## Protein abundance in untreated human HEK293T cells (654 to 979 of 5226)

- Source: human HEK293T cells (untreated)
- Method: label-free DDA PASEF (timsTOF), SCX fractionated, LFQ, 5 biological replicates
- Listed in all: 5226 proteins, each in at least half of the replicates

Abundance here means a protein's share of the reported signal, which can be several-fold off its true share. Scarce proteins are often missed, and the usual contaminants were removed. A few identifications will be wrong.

654. La-related protein 1 (LARP1) [Q6PKG0] [0.027%]
655. Elongation factor Tu, mitochondrial (TUFM) [P49411] [0.027%]
656. ATP synthase F(0) complex subunit k, mitochondrial (ATP5MK) [Q96IX5] [0.027%, found in 3 of 5]
657. Alcohol dehydrogenase class-3 (ADH5) [P11766] [0.027%]
658. Deaminated glutathione amidase (NIT1) [Q86X76] [0.027%]
659. RNA-binding protein with serine-rich domain 1 (RNPS1) [Q15287] [0.027%]
660. Hepatoma-derived growth factor-related protein 2 (HDGFL2) [Q7Z4V5] [0.027%]
661. Replication factor C subunit 2 (RFC2) [P35250] [0.027%]
662. NADH-cytochrome b5 reductase 3 (CYB5R3) [P00387] [0.027%]
663. Threonine--tRNA ligase 1, cytoplasmic (TARS1) [P26639] [0.027%]
664. Filamin-A (FLNA) [P21333] [0.027%]
665. Glutaminase kidney isoform, mitochondrial (GLS) [O94925] [0.027%]
666. Cytochrome c oxidase assembly factor 7 (COA7) [Q96BR5] [0.027%]
667. Peptidyl-prolyl cis-trans isomerase F, mitochondrial (PPIF) [P30405] [0.027%]
668. THUMP domain-containing protein 1 (THUMPD1) [Q9NXG2] [0.027%]
669. Heterogeneous nuclear ribonucleoprotein Q (SYNCRIP) [O60506] [0.027%]
670. Cytochrome c oxidase subunit 2 (MT-CO2) [P00403] [0.027%]
671. Creatine kinase U-type, mitochondrial (CKMT1A) [P12532] [0.027%]
672. Cytochrome b-c1 complex subunit 7 (UQCRB) [P14927] [0.027%]
673. Small ribosomal subunit protein uS17m (MRPS17) [Q9Y2R5] [0.027%]
674. TNF receptor-associated factor 2 (TRAF2) [Q12933] [0.026%]
675. Lymphoid-specific helicase (HELLS) [Q9NRZ9] [0.026%]
676. Splicing factor 3B subunit 2 (SF3B2) [Q13435] [0.026%]
677. Nuclear ubiquitous casein and cyclin-dependent kinase substrate 1 (NUCKS1) [Q9H1E3] [0.026%]
678. Cleavage and polyadenylation specificity factor subunit 6 (CPSF6) [Q16630] [0.026%]
679. 26S proteasome non-ATPase regulatory subunit 3 (PSMD3) [O43242] [0.026%]
680. Ubiquitin carboxyl-terminal hydrolase 15 (USP15) [Q9Y4E8] [0.026%]
681. TAR DNA-binding protein 43 (TARDBP) [Q13148] [0.026%]
682. Ribosome biogenesis protein SLX9 homolog (SLX9) [Q9NSI2] [0.026%]
683. Valine--tRNA ligase (VARS1) [P26640] [0.026%]
684. Platelet-activating factor acetylhydrolase IB subunit beta (PAFAH1B1) [P43034] [0.026%]
685. Nuclear pore complex protein Nup205 (NUP205) [Q92621] [0.026%]
686. Large ribosomal subunit protein eL43 (RPL37A) [P61513] [0.026%]
687. BRCA2 and CDKN1A-interacting protein (BCCIP) [Q9P287] [0.026%]
688. 26S proteasome non-ATPase regulatory subunit 12 (PSMD12) [O00232] [0.026%]
689. RuvB-like 1 (RUVBL1) [Q9Y265] [0.026%]
690. Acidic leucine-rich nuclear phosphoprotein 32 family member E (ANP32E) [Q9BTT0] [0.026%]
691. Glucose-6-phosphate 1-dehydrogenase (G6PD) [P11413] [0.026%]
692. U1 small nuclear ribonucleoprotein A (SNRPA) [P09012] [0.026%]
693. Large ribosomal subunit protein uL1 (RPL10A) [P62906] [0.026%]
694. ATP-dependent RNA helicase DDX24 (DDX24) [Q9GZR7] [0.026%]
695. Dihydrolipoyllysine-residue acetyltransferase component of pyruvate dehydrogenase complex, mitochondrial (DLAT) [P10515] [0.026%]
696. 26S proteasome regulatory subunit 7 (PSMC2) [P35998] [0.026%]
697. Developmentally-regulated GTP-binding protein 1 (DRG1) [Q9Y295] [0.026%]
698. DNA replication licensing factor MCM7 (MCM7) [P33993] [0.026%]
699. Clustered mitochondria protein homolog (CLUH) [O75153] [0.026%]
700. Electron transfer flavoprotein subunit beta (ETFB) [P38117] [0.026%]
701. Zinc finger protein 593 (ZNF593) [O00488] [0.026%]
702. Eukaryotic translation initiation factor 3 subunit L (EIF3L) [Q9Y262] [0.026%]
703. Eukaryotic translation initiation factor 5 (EIF5) [P55010] [0.025%]
704. Phosphatidylinositol transfer protein beta isoform (PITPNB) [P48739] [0.025%]
705. Small ribosomal subunit protein eS12 (RPS12) [P25398] [0.025%]
706. Solute carrier family 25 member 3 (SLC25A3) [Q00325] [0.025%]
707. Nuclear pore complex protein Nup93 (NUP93) [Q8N1F7] [0.025%]
708. Signal peptidase complex subunit 2 (SPCS2) [Q15005] [0.025%]
709. Translationally-controlled tumor protein (TPT1) [P13693] [0.025%]
710. Ras-related protein Rab-11B (RAB11B) [Q15907] [0.025%]
711. Pre-mRNA-processing factor 6 (PRPF6) [O94906] [0.025%]
712. Ataxin-10 (ATXN10) [Q9UBB4] [0.025%]
713. Tyrosine-protein kinase BAZ1B (BAZ1B) [Q9UIG0] [0.025%]
714. Cullin-4B (CUL4B) [Q13620] [0.025%]
715. Protein TFG (TFG) [Q92734] [0.025%]
716. Ribonuclease H2 subunit B (RNASEH2B) [Q5TBB1] [0.025%]
717. Cytoplasmic dynein 1 intermediate chain 2 (DYNC1I2) [Q13409] [0.025%]
718. RNA-splicing ligase RtcB homolog (RTCB) [Q9Y3I0] [0.025%]
719. Serine/threonine-protein kinase PRP4 homolog (PRP4K) [Q13523] [0.024%]
720. U2 small nuclear ribonucleoprotein B'' (SNRPB2) [P08579] [0.024%]
721. Mitochondrial import receptor subunit TOM40 homolog (TOMM40) [O96008] [0.024%]
722. Vinculin (VCL) [P18206] [0.024%]
723. Cullin-1 (CUL1) [Q13616] [0.024%]
724. Nucleoprotein TPR (TPR) [P12270] [0.024%]
725. 26S proteasome regulatory subunit 4 (PSMC1) [P62191] [0.024%]
726. RuvB-like 2 (RUVBL2) [Q9Y230] [0.024%]
727. Thioredoxin-dependent peroxide reductase, mitochondrial (PRDX3) [P30048] [0.024%]
728. Syntaxin-7 (STX7) [O15400] [0.024%]
729. Heterogeneous nuclear ribonucleoprotein U-like protein 2 (HNRNPUL2) [Q1KMD3] [0.024%]
730. Vacuolar protein sorting-associated protein 35 (VPS35) [Q96QK1] [0.024%]
731. BRI3-binding protein (BRI3BP) [Q8WY22] [0.024%]
732. Large ribosomal subunit protein eL36 (RPL36) [Q9Y3U8] [0.024%]
733. Insulin receptor substrate 4 (IRS4) [O14654] [0.024%]
734. Nitric oxide synthase-interacting protein (NOSIP) [Q9Y314] [0.024%]
735. Proteasome subunit alpha type-4 (PSMA4) [P25789] [0.024%]
736. Glutathione S-transferase omega-1 (GSTO1) [P78417] [0.024%]
737. Basigin (BSG) [P35613] [0.024%]
738. Nuclear cap-binding protein subunit 1 (NCBP1) [Q09161] [0.024%]
739. Chromatin assembly factor 1 subunit A (CHAF1A) [Q13111] [0.024%]
740. Glutamate-rich WD repeat-containing protein 1 (GRWD1) [Q9BQ67] [0.024%]
741. Inorganic pyrophosphatase 2, mitochondrial (PPA2) [Q9H2U2] [0.024%]
742. Zinc finger Ran-binding domain-containing protein 2 (ZRANB2) [O95218] [0.024%]
743. PEST proteolytic signal-containing nuclear protein (PCNP) [Q8WW12] [0.024%]
744. Mitochondrial proton/calcium exchanger protein (LETM1) [O95202] [0.024%]
745. RNA-binding protein 4 (RBM4) [Q9BWF3] [0.023%]
746. Profilin-2 (PFN2) [P35080] [0.023%]
747. General transcription factor 3C polypeptide 5 (GTF3C5) [Q9Y5Q8] [0.023%]
748. RNA-binding protein 28 (RBM28) [Q9NW13] [0.023%]
749. Citrate synthase, mitochondrial (CS) [O75390] [0.023%]
750. Apoptotic chromatin condensation inducer in the nucleus (ACIN1) [Q9UKV3] [0.023%]
751. Protein LYRIC (MTDH) [Q86UE4] [0.023%]
752. Microtubule-associated protein 1B (MAP1B) [P46821] [0.023%]
753. Protein SON (SON) [P18583] [0.023%]
754. Splicing factor U2AF 65 kDa subunit (U2AF2) [P26368] [0.023%]
755. H/ACA ribonucleoprotein complex subunit 2 (NHP2) [Q9NX24] [0.023%]
756. Large ribosomal subunit protein uL24 (RPL26) [P61254] [0.023%]
757. Ubiquitin-like-conjugating enzyme ATG3 (ATG3) [Q9NT62] [0.023%]
758. Bifunctional methylenetetrahydrofolate dehydrogenase/cyclohydrolase, mitochondrial (MTHFD2) [P13995] [0.023%]
759. Regulation of nuclear pre-mRNA domain-containing protein 1B (RPRD1B) [Q9NQG5] [0.023%]
760. HEAT repeat-containing protein 1 (HEATR1) [Q9H583] [0.023%]
761. Muskelin (MKLN1) [Q9UL63] [0.023%]
762. Actin-related protein 2/3 complex subunit 2 (ARPC2) [O15144] [0.023%]
763. Perilipin-3 (PLIN3) [O60664] [0.023%]
764. Vacuolar protein sorting-associated protein 29 (VPS29) [Q9UBQ0] [0.023%]
765. Golgi resident protein GCP60 (ACBD3) [Q9H3P7] [0.023%]
766. HLA class I histocompatibility antigen, C alpha chain (HLA-C) [P10321] [0.023%]
767. Tripeptidyl-peptidase 2 (TPP2) [P29144] [0.023%]
768. Adenosine 5'-monophosphoramidase HINT3 (HINT3) [Q9NQE9] [0.023%]
769. Nuclear valosin-containing protein-like (NVL) [O15381] [0.023%]
770. Cytochrome b-c1 complex subunit 1, mitochondrial (UQCRC1) [P31930] [0.023%]
771. Tetratricopeptide repeat protein 1 (TTC1) [Q99614] [0.022%]
772. Filamin-B (FLNB) [O75369] [0.022%]
773. High mobility group protein B1 (HMGB1) [P09429] [0.022%]
774. ATP-binding cassette sub-family F member 2 (ABCF2) [Q9UG63] [0.022%]
775. Polyribonucleotide nucleotidyltransferase 1, mitochondrial (PNPT1) [Q8TCS8] [0.022%]
776. Ubiquitin carboxyl-terminal hydrolase 5 (USP5) [P45974] [0.022%]
777. Apoptosis inhibitor 5 (API5) [Q9BZZ5] [0.022%]
778. ATP synthase mitochondrial F1 complex assembly factor 1 (ATPAF1) [Q5TC12] [0.022%]
779. Serine/threonine-protein phosphatase PP1-gamma catalytic subunit (PPP1CC) [P36873] [0.022%]
780. Charged multivesicular body protein 4b (CHMP4B) [Q9H444] [0.022%]
781. Flap endonuclease 1 (FEN1) [P39748] [0.022%]
782. Src substrate cortactin (CTTN) [Q14247] [0.022%]
783. 26S proteasome regulatory subunit 6A (PSMC3) [P17980] [0.022%]
784. RNA-binding protein RO60 (RO60) [P10155] [0.022%]
785. Mediator of DNA damage checkpoint protein 1 (MDC1) [Q14676] [0.022%]
786. Enoyl-CoA hydratase, mitochondrial (ECHS1) [P30084] [0.022%]
787. C-terminal-binding protein 2 (CTBP2) [P56545] [0.022%]
788. Transcription initiation factor TFIID subunit 5 (TAF5) [Q15542] [0.022%]
789. DNA damage-binding protein 1 (DDB1) [Q16531] [0.022%]
790. Exosome RNA helicase MTR4 (MTREX) [P42285] [0.022%]
791. Zinc finger RNA-binding protein (ZFR) [Q96KR1] [0.022%]
792. Ras-related protein Rab-6A (RAB6A) [P20340] [0.022%]
793. Tax1-binding protein 3 (TAX1BP3) [O14907] [0.022%]
794. Superoxide dismutase [Mn], mitochondrial (SOD2) [P04179] [0.022%, found in 4 of 5]
795. Myb-binding protein 1A (MYBBP1A) [Q9BQG0] [0.022%]
796. Small ribosomal subunit protein uS10 (RPS20) [P60866] [0.022%]
797. Pre-mRNA-processing factor 40 homolog A (PRPF40A) [O75400] [0.022%]
798. RING finger protein 214 (RNF214) [Q8ND24] [0.022%]
799. THO complex subunit 7 (THOC7) [Q6I9Y2] [0.022%]
800. ELAV-like protein 1 (ELAVL1) [Q15717] [0.022%]
801. Tryptophan--tRNA ligase, cytoplasmic (WARS1) [P23381] [0.022%]
802. Survival motor neuron protein (SMN1) [Q16637] [0.021%]
803. Acetyl-CoA acetyltransferase, mitochondrial (ACAT1) [P24752] [0.021%]
804. Alpha-actinin-1 (ACTN1) [P12814] [0.021%]
805. Xaa-Pro dipeptidase (PEPD) [P12955] [0.021%]
806. Peptidyl-prolyl cis-trans isomerase H (PPIH) [O43447] [0.021%]
807. Zinc finger protein 24 (ZNF24) [P17028] [0.021%]
808. Programmed cell death 6-interacting protein (PDCD6IP) [Q8WUM4] [0.021%]
809. Transmembrane protein 115 (TMEM115) [Q12893] [0.021%]
810. Cytochrome b5 type B (CYB5B) [O43169] [0.021%]
811. Pinin (PNN) [Q9H307] [0.021%]
812. Serrate RNA effector molecule homolog (SRRT) [Q9BXP5] [0.021%]
813. N-terminal Xaa-Pro-Lys N-methyltransferase 1 (NTMT1) [Q9BV86] [0.021%]
814. Multifunctional protein CAD (CAD) [P27708] [0.021%]
815. Signal recognition particle 9 kDa protein (SRP9) [P49458] [0.021%]
816. Actin-related protein 3 (ACTR3) [P61158] [0.021%]
817. Pyruvate dehydrogenase E1 component subunit beta, mitochondrial (PDHB) [P11177] [0.021%]
818. Mitochondrial import inner membrane translocase subunit Tim17-B (TIMM17B) [O60830] [0.021%]
819. HBS1-like protein (HBS1L) [Q9Y450] [0.021%]
820. TATA-binding protein-associated factor 2N (TAF15) [Q92804] [0.021%]
821. Lysophospholipase-like protein 1 (LYPLAL1) [Q5VWZ2] [0.021%, found in 4 of 5]
822. SR-related and CTD-associated factor 4 (SCAF4) [O95104] [0.021%]
823. Nucleoplasmin-3 (NPM3) [O75607] [0.021%]
824. Serine/threonine-protein phosphatase 2A 55 kDa regulatory subunit B alpha isoform (PPP2R2A) [P63151] [0.021%]
825. Zinc finger CCCH domain-containing protein 15 (ZC3H15) [Q8WU90] [0.021%]
826. Palmitoyl-protein thioesterase ABHD10, mitochondrial (ABHD10) [Q9NUJ1] [0.021%]
827. Secretory carrier-associated membrane protein 2 (SCAMP2) [O15127] [0.021%, found in 4 of 5]
828. RNA-binding protein 26 (RBM26) [Q5T8P6] [0.021%]
829. 3-hydroxyisobutyrate dehydrogenase, mitochondrial (HIBADH) [P31937] [0.02%]
830. Cytochrome c oxidase assembly factor 3 homolog, mitochondrial (COA3) [Q9Y2R0] [0.02%, found in 4 of 5]
831. Triokinase/FMN cyclase (TKFC) [Q3LXA3] [0.02%]
832. Mini-chromosome maintenance complex-binding protein (MCMBP) [Q9BTE3] [0.02%]
833. Transgelin-2 (TAGLN2) [P37802] [0.02%]
834. PC4 and SFRS1-interacting protein (PSIP1) [O75475] [0.02%]
835. Inosine triphosphate pyrophosphatase (ITPA) [Q9BY32] [0.02%]
836. Dynactin subunit 1 (DCTN1) [Q14203] [0.02%]
837. Ras-related protein Rab-5C (RAB5C) [P51148] [0.02%]
838. Glycogen phosphorylase, liver form (PYGL) [P06737] [0.02%]
839. Protein cholesin (CHLSN) [Q9BRJ6] [0.02%]
840. ADP-ribosylation factor 4 (ARF4) [P18085] [0.02%]
841. Ribosome maturation protein SBDS (SBDS) [Q9Y3A5] [0.02%]
842. Brefeldin A-inhibited guanine nucleotide-exchange protein 1 (ARFGEF1) [Q9Y6D6] [0.02%]
843. Chromatin target of PRMT1 protein (CHTOP) [Q9Y3Y2] [0.02%]
844. Cytosol aminopeptidase (LAP3) [P28838] [0.02%]
845. Translocon-associated protein subunit alpha (SSR1) [P43307] [0.02%]
846. CTP synthase 1 (CTPS1) [P17812] [0.02%]
847. Pyruvate dehydrogenase E1 component subunit alpha, somatic form, mitochondrial (PDHA1) [P08559] [0.02%]
848. ATP synthase F(0) complex subunit g, mitochondrial (ATP5MG) [O75964] [0.02%]
849. DNA replication licensing factor MCM5 (MCM5) [P33992] [0.02%]
850. Aldehyde dehydrogenase, mitochondrial (ALDH2) [P05091] [0.02%]
851. Vesicle-trafficking protein SEC22b (SEC22B) [O75396] [0.02%]
852. Peptidyl-prolyl cis-trans isomerase NIMA-interacting 1 (PIN1) [Q13526] [0.02%]
853. Leucine-rich repeat-containing protein 47 (LRRC47) [Q8N1G4] [0.02%]
854. Oxysterol-binding protein 1 (OSBP) [P22059] [0.02%]
855. Spectrin alpha chain, non-erythrocytic 1 (SPTAN1) [Q13813] [0.02%]
856. STE20-like serine/threonine-protein kinase (SLK) [Q9H2G2] [0.02%]
857. Acylglycerol kinase, mitochondrial (AGK) [Q53H12] [0.02%]
858. Glutathione S-transferase kappa 1 (GSTK1) [Q9Y2Q3] [0.02%]
859. Protein transport protein Sec61 subunit gamma (SEC61G) [P60059] [0.02%]
860. 26S proteasome non-ATPase regulatory subunit 13 (PSMD13) [Q9UNM6] [0.02%]
861. S-adenosylhomocysteine hydrolase-like protein 1 (AHCYL1) [O43865] [0.02%]
862. Eukaryotic translation initiation factor 6 (EIF6) [P56537] [0.02%]
863. Peptide-N(4)-(N-acetyl-beta-glucosaminyl)asparagine amidase (NGLY1) [Q96IV0] [0.02%]
864. Sister chromatid cohesion protein PDS5 homolog A (PDS5A) [Q29RF7] [0.02%]
865. Proteasomal ubiquitin receptor ADRM1 (ADRM1) [Q16186] [0.02%]
866. S-formylglutathione hydrolase (ESD) [P10768] [0.019%]
867. GTP-binding protein 4 (GTPBP4) [Q9BZE4] [0.019%]
868. Putative RNA-binding protein Luc7-like 1 (LUC7L) [Q9NQ29] [0.019%]
869. SUMO-activating enzyme subunit 2 (UBA2) [Q9UBT2] [0.019%]
870. Catenin alpha-1 (CTNNA1) [P35221] [0.019%]
871. Peptidylprolyl isomerase domain and WD repeat-containing protein 1 (PPWD1) [Q96BP3] [0.019%]
872. Thymidine kinase, cytosolic (TK1) [P04183] [0.019%]
873. Glomulin (GLMN) [Q92990] [0.019%]
874. RNA binding protein fox-1 homolog 2 (RBFOX2) [O43251] [0.019%]
875. Serum response factor-binding protein 1 (SRFBP1) [Q8NEF9] [0.019%]
876. Hydroxysteroid dehydrogenase-like protein 2 (HSDL2) [Q6YN16] [0.019%]
877. Cytoplasmic dynein 1 light intermediate chain 1 (DYNC1LI1) [Q9Y6G9] [0.019%]
878. Structural maintenance of chromosomes protein 4 (SMC4) [Q9NTJ3] [0.019%]
879. Epidermal growth factor receptor substrate 15 (EPS15) [P42566] [0.019%]
880. Exosome complex component RRP41 (EXOSC4) [Q9NPD3] [0.019%]
881. Voltage-gated monoatomic cation channel TMEM109 (TMEM109) [Q9BVC6] [0.019%, found in 4 of 5]
882. NADH dehydrogenase [ubiquinone] iron-sulfur protein 2, mitochondrial (NDUFS2) [O75306] [0.019%]
883. Proteasome adapter and scaffold protein ECM29 (ECPAS) [Q5VYK3] [0.019%]
884. Thioredoxin-like protein 1 (TXNL1) [O43396] [0.019%]
885. DnaJ homolog subfamily A member 1 (DNAJA1) [P31689] [0.019%]
886. Thioredoxin domain-containing protein 5 (TXNDC5) [Q8NBS9] [0.019%]
887. Double-strand-break repair protein rad21 homolog (RAD21) [O60216] [0.019%]
888. THO complex subunit 3 (THOC3) [Q96J01] [0.019%]
889. S-adenosylmethionine synthase isoform type-2 (MAT2A) [P31153] [0.019%]
890. Protein Hook homolog 3 (HOOK3) [Q86VS8] [0.019%]
891. COP9 signalosome complex subunit 1 (GPS1) [Q13098] [0.019%]
892. Ubiquitin-conjugating enzyme E2 S (UBE2S) [Q16763] [0.019%]
893. Phosphatidylinositol 5-phosphate 4-kinase type-2 alpha (PIP4K2A) [P48426] [0.019%]
894. Histone deacetylase complex subunit SAP18 (SAP18) [O00422] [0.019%]
895. Very-long-chain 3-oxoacyl-CoA reductase (HSD17B12) [Q53GQ0] [0.019%]
896. Serine/arginine-rich splicing factor 10 (SRSF10) [O75494] [0.019%]
897. tRNA methyltransferase 10 homolog C (TRMT10C) [Q7L0Y3] [0.019%]
898. E3 ubiquitin-protein ligase HUWE1 (HUWE1) [Q7Z6Z7] [0.019%]
899. Exosome complex exonuclease RRP44 (DIS3) [Q9Y2L1] [0.019%]
900. Trifunctional enzyme subunit beta, mitochondrial (HADHB) [P55084] [0.019%]
901. PRA1 family protein 3 (ARL6IP5) [O75915] [0.019%]
902. Splicing factor 3B subunit 4 (SF3B4) [Q15427] [0.019%, found in 3 of 5]
903. Eukaryotic translation initiation factor 2A (EIF2A) [Q9BY44] [0.019%]
904. Pyrroline-5-carboxylate reductase 1, mitochondrial (PYCR1) [P32322] [0.019%]
905. Holocytochrome c-type synthase (HCCS) [P53701] [0.019%]
906. Mitochondrial import inner membrane translocase subunit TIM50 (TIMM50) [Q3ZCQ8] [0.019%]
907. Eukaryotic translation initiation factor 4 gamma 1 (EIF4G1) [Q04637] [0.019%]
908. DnaJ homolog subfamily B member 1 (DNAJB1) [P25685] [0.019%]
909. Beta-hexosaminidase subunit alpha (HEXA) [P06865] [0.019%]
910. Anamorsin (CIAPIN1) [Q6FI81] [0.018%]
911. Immunoglobulin-binding protein 1 (IGBP1) [P78318] [0.018%]
912. Apoptosis regulator BAX (BAX) [Q07812] [0.018%]
913. U4/U6 small nuclear ribonucleoprotein Prp4 (PRPF4) [O43172] [0.018%]
914. Asparagine--tRNA ligase, cytoplasmic (NARS1) [O43776] [0.018%]
915. 28 kDa heat- and acid-stable phosphoprotein (PDAP1) [Q13442] [0.018%]
916. Low molecular weight phosphotyrosine protein phosphatase (ACP1) [P24666] [0.018%]
917. Translocation protein SEC63 homolog (SEC63) [Q9UGP8] [0.018%]
918. Solute carrier family 26 member 6 (SLC26A6) [Q9BXS9] [0.018%, found in 4 of 5]
919. Small ribosomal subunit protein mS22 (MRPS22) [P82650] [0.018%]
920. Calumenin (CALU) [O43852] [0.018%]
921. Catenin delta-1 (CTNND1) [O60716] [0.018%]
922. cAMP-dependent protein kinase type I-alpha regulatory subunit (PRKAR1A) [P10644] [0.018%]
923. Methylosome protein WDR77 (WDR77) [Q9BQA1] [0.018%]
924. DnaJ homolog subfamily C member 9 (DNAJC9) [Q8WXX5] [0.018%]
925. Transcription initiation factor TFIID subunit 8 (TAF8) [Q7Z7C8] [0.018%]
926. Protein Wiz (WIZ) [O95785] [0.018%]
927. Mitochondrial import inner membrane translocase subunit Tim23 (TIMM23/TIMM23B) [O14925] [0.018%]
928. Twinfilin-1 (TWF1) [Q12792] [0.018%]
929. Phosphoglucomutase-1 (PGM1) [P36871] [0.018%]
930. Nucleoporin NUP188 (NUP188) [Q5SRE5] [0.018%]
931. (E3-independent) E2 ubiquitin-conjugating enzyme (UBE2O) [Q9C0C9] [0.018%]
932. Golgi reassembly-stacking protein 2 (GORASP2) [Q9H8Y8] [0.018%]
933. UBX domain-containing protein 4 (UBXN4) [Q92575] [0.018%]
934. Annexin A2 (ANXA2/ANXA2P2) [P07355] [0.018%]
935. Polyadenylate-binding protein 4 (PABPC4) [Q13310] [0.018%]
936. Translocon-associated protein subunit gamma (SSR3) [Q9UNL2] [0.018%, found in 4 of 5]
937. General vesicular transport factor p115 (USO1) [O60763] [0.018%]
938. Reticulocalbin-1 (RCN1) [Q15293] [0.018%]
939. Hydroxymethylglutaryl-CoA synthase, cytoplasmic (HMGCS1) [Q01581] [0.018%]
940. RNA polymerase II-associated protein 3 (RPAP3) [Q9H6T3] [0.018%]
941. Catenin beta-1 (CTNNB1) [P35222] [0.018%]
942. E3 ubiquitin-protein ligase RAD18 (RAD18) [Q9NS91] [0.018%]
943. DNA topoisomerase 2-beta (TOP2B) [Q02880] [0.018%]
944. Proteasome subunit alpha type-6 (PSMA6) [P60900] [0.018%]
945. Small ribosomal subunit protein mS39 (PTCD3) [Q96EY7] [0.018%]
946. Annexin A6 (ANXA6) [P08133] [0.018%]
947. Fructose-2,6-bisphosphatase TIGAR (TIGAR) [Q9NQ88] [0.018%]
948. Pre-rRNA-processing protein TSR1 homolog (TSR1) [Q2NL82] [0.017%]
949. Splicing factor 1 (SF1) [Q15637] [0.017%]
950. Serine--tRNA ligase, cytoplasmic (SARS1) [P49591] [0.017%]
951. Tumor protein D54 (TPD52L2) [O43399] [0.017%]
952. Cell growth-regulating nucleolar protein (LYAR) [Q9NX58] [0.017%]
953. Pyrroline-5-carboxylate reductase 2 (PYCR2) [Q96C36] [0.017%]
954. Band 4.1-like protein 3 (EPB41L3) [Q9Y2J2] [0.017%]
955. General transcription factor IIE subunit 1 (GTF2E1) [P29083] [0.017%]
956. Ribosome biogenesis protein BOP1 (BOP1) [Q14137] [0.017%]
957. Proteasome subunit beta type-4 (PSMB4) [P28070] [0.017%]
958. Thyroid hormone receptor-associated protein 3 (THRAP3) [Q9Y2W1] [0.017%]
959. Small ribosomal subunit protein mS27 (MRPS27) [Q92552] [0.017%]
960. UDP-N-acetylglucosamine--peptide N-acetylglucosaminyltransferase 110 kDa subunit (OGT) [O15294] [0.017%]
961. Glia maturation factor beta (GMFB) [P60983] [0.017%]
962. Large ribosomal subunit protein uL2 (RPL8) [P62917] [0.017%]
963. Sodium/potassium-transporting ATPase subunit beta-3 (ATP1B3) [P54709] [0.017%]
964. FAST kinase domain-containing protein 2, mitochondrial (FASTKD2) [Q9NYY8] [0.017%]
965. Zinc finger CCCH domain-containing protein 18 (ZC3H18) [Q86VM9] [0.017%]
966. E3 ubiquitin-protein ligase RNF114 (RNF114) [Q9Y508] [0.017%]
967. Proteasome subunit beta type-5 (PSMB5) [P28074] [0.017%]
968. 3-ketoacyl-CoA thiolase, mitochondrial (ACAA2) [P42765] [0.017%]
969. E3 ubiquitin-protein ligase PPP1R11 (PPP1R11) [O60927] [0.017%]
970. DNA (cytosine-5)-methyltransferase 1 (DNMT1) [P26358] [0.017%]
971. Parafibromin (CDC73) [Q6P1J9] [0.017%]
972. N-alpha-acetyltransferase 50 (NAA50) [Q9GZZ1] [0.017%]
973. Interferon regulatory factor 2-binding protein 2 (IRF2BP2) [Q7Z5L9] [0.017%]
974. Cytoskeleton-associated protein 4 (CKAP4) [Q07065] [0.017%]
975. Thymidylate synthase (TYMS) [P04818] [0.017%]
976. Serine hydroxymethyltransferase, mitochondrial (SHMT2) [P34897] [0.017%]
977. eIF5-mimic protein 2 (BZW1) [Q7L1Q6] [0.017%]
978. Dihydropteridine reductase (QDPR) [P09417] [0.017%]
979. Centromere protein V (CENPV) [Q7Z7K6] [0.017%]